**FER (Tyrosine-protein kinase) in Bos taurus**

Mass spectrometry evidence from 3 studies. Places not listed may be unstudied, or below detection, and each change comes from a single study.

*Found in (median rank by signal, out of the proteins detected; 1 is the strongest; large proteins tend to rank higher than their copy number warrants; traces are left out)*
sperm  #1000 of 2500 (1 study)
arcuate nucleus  #2600 of 4300 (1 study)

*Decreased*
blastocyst vs 8-12 cell stage — pools of 4 in vivo-developed embryos from Holstein donor cows — quantified only in 8-12 cell (n=4)